Pef1 (Peflin) in Rattus norvegicus

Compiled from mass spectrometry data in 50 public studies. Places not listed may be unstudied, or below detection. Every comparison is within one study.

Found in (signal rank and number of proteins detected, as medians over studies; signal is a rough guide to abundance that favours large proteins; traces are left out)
• lung | rank 1300 of 5100 (1 study)
• nucleus accumbens | rank 1500 of 5900 (2 studies, 920 to 2200)
• urine | rank 950 of 1900 (1 study)
• kidney tubules | rank 1900 of 5900 (1 study)
• testis | rank 1600 of 4200 (2 studies, 1500 to 1700)
• INS-1E cells | rank 2500 of 10000 (1 study)
• NR8383 cells | rank 2000 of 6000 (1 study)
• submandibular gland | rank 1900 of 4700 (1 study)
• ovary | rank 1300 of 2400 (1 study)
• INS-1 cells | rank 1900 of 4600 (1 study)
• kidney | rank 2200 of 6200 (4 studies, 1300 to 2800)
• cerebral cortex | rank 1700 of 3900 (1 study)
• heart left ventricle | rank 1500 of 2800 (1 study)
• skeletal muscle | rank 1700 of 3400 (1 study)
• astrocytes | rank 1900 of 3700 (1 study)
• spinal cord | rank 2300 of 5500 (4 studies, 870 to 4400)
• brain | rank 1800 of 3300 (3 studies, 1600 to 2600)
• cerebellar white matter | rank 2200 of 4900 (1 study)
• trigeminal ganglion | rank 2200 of 4800 (1 study)
• hippocampus | rank 2200 of 4800 (7 studies, 1500 to 4000)
• PC12 cells | rank 2000 of 3900 (1 study)
• neurointermediate lobe of pituitary | rank 2900 of 7400 (2 studies, 2600 to 3100)
• INS-1 832/13 cells | rank 1900 of 3200 (1 study)
• bone marrow mesenchymal stromal cells | rank 3000 of 7300 (1 study)
• oligodendrocyte precursor cells | rank 2000 of 3400 (1 study)
• cerebellum molecular layer | rank 2500 of 5100 (1 study)
• liver | rank 2100 of 3400 (7 studies, 400 to 2800)
• medial prefrontal cortex | rank 2500 of 4500 (1 study)
• cardiomyocytes | rank 2600 of 4700 (2 studies, 2000 to 3100)
• neocortex | rank 2200 of 3300 (1 study)
• left atrium | rank 2800 of 5600 (1 study)
• right atrium | rank 3000 of 5700 (1 study)
• glomerulus | rank 3100 of 6200 (1 study)
• lateral septum | rank 2500 of 3800 (1 study)
• cultured neuronal cells | rank 3300 of 6300 (1 study)
• thymus | rank 2600 of 3800 (1 study)
• left ventricle | rank 3100 of 5400 (1 study)
• right ventricle | rank 3100 of 5300 (1 study)
• heart | rank 3300 of 5500 (2 studies, 2200 to 4400)
• frontal cortex | rank 3800 of 6700 (1 study)

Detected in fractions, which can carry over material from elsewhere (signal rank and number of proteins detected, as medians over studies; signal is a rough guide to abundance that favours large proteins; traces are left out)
• INS-1E cells, cytoplasm | rank 1100 of 6800 (1 study)

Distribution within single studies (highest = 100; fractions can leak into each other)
• fractions of INS-1E cells: cytoplasm 100, whole 27, nucleus 2, membranes 2

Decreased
• ATG5 knockout vs wild type, in rat PC12 cells (total cell lysate): 2.2-fold (n=3)

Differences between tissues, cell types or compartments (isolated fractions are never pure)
• cytoplasm vs total lysate, in Rattus norvegicus INS-1E cells: 2.9-fold higher (n=3)
• membrane fraction vs total lysate, in Rattus norvegicus INS-1E cells: 18-fold lower (n=3)
• nucleus vs total lysate, in Rattus norvegicus INS-1E cells: 14-fold lower (n=3)
• tubules vs glomeruli, after ex vivo perifusion, in Rattus norvegicus: 3-fold higher (n=3)
• leg muscle vs kidney, in Rattus norvegicus: 1.6-fold lower (n=4)